== Mus musculus Ankyrin repeat and BTB/POZ domain-containing protein 2 (Abtb2) ==

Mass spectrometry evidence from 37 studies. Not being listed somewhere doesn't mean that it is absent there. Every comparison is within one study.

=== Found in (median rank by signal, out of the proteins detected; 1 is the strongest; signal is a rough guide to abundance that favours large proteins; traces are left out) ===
- lens fiber cells | #1600 of 2400 (1 study)
- heart | #2700 of 5200 (2 studies, 1900 to 3500)
- glomeruli | #3900 of 9700 (1 study)
- activated CD4+ T cells | #2700 of 4400 (1 study)
- dorsal root ganglion | #4000 of 8800 (2 studies, 3400 to 4700)
- CD8 T cells | #3900 of 7300 (2 studies, 2600 to 5100)
- heart left ventricle | #3400 of 5100 (2 studies, 3400 to 3500)
- testis | #4800 of 9500 (2 studies, 4000 to 5600)
- blood myeloid cells | #4000 of 6000 (1 study)
- B16-F10 cells | #4500 of 7400 (1 study)
- brain | #5100 of 9100 (2 studies, 3600 to 6600)
- spinal cord macrophages | #4900 of 8400 (1 study)
- sciatic nerve | #4500 of 6700 (2 studies)
- hepatocytes | #4800 of 7700 (2 studies, 4500 to 5100)
- liver | #4900 of 7400 (5 studies, 4300 to 6400)
- thoracic aorta | #5400 of 7900 (1 study)
- kidney | #6700 of 11000 (1 study)

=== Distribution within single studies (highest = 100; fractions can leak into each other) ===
- dorsal root ganglion 100, sciatic nerve 54, dorsal spinal cord 29

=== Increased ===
- Compound 27 Elovl1 inhibitor (5 days) vs vehicle, in cytoplasmic fraction of bone marrow cells from INR leukemic mice co-cultured with bone marrow endothelial cells: 1.6× (n=3)
- germline Ucp1 knockout vs wild type, in brown adipose tissue of adult mice: 1.3× (n=8)
- FOXK1 overexpression vs empty vector, both activated with CD3/CD28 for 48 h, in primary CD4+ T cells from mice transduced with a Foxk1 vector vs primary CD4+ T cells from mice transduced with an empty vector: 1.6× (n=4)
- postnatal day 1 vs embryonic day 15.5, wild type, in whole lenses of postnatal day 1 C57BL/6J mice vs whole lenses of embryonic day 15.5 C57BL/6J mice: 1.5× (n=3)
- NPLC0393 vs no NPLC0393, both with CCl4, in liver of male C57BL/6 mice: 1.4× (n=3)
- CpG vs mock, in MutuDC dendritic cell line from mouse: quantified only in CpG (n=3)
- zygotene vs leptotene spermatocytes, in sorted male germ cells from mouse testis: 4.4× (n=3)

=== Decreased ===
- Zbed6 knockout vs wild type, in C2C12 mouse myoblast cells: 2.9×
- PD184352 (2 uM) vs no inhibitor, both GP33-stimulated for 24 h, in CD8 T cells sorted from lymph nodes of P14 TCR-transgenic mice after in vitro peptide stimulation: 2.3× (n=3)
- K6W-Ub transgenic vs wild type, at postnatal day 1, in whole lenses of postnatal day 1 C57BL/6J mice: 1.7× (n=3)
- CDAHFD vs regular chow, in liver of mice: 1.9× (n=6)
- CCl4 vs olive oil control, in liver of male C57BL/6 mice: 1.4× (n=3)
- high-fat diet vs normal chow diet, in liver of mice: 2.1× (n=8)
- early pachytene vs zygotene spermatocytes, in sorted male germ cells from mouse testis: 3× (n=3)

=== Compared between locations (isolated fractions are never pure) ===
- dorsal spinal cord vs dorsal root ganglia, in Mus musculus: 3.4× lower (n=6)

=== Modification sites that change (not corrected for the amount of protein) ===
- Y320 phosphotyrosine (Q7TQI7): Fgfr2 lacking exon 18 vs full-length Fgfr2, in mouse NMuMG mammary epithelial cells stably expressing the indicated construct: 3× higher (n=3)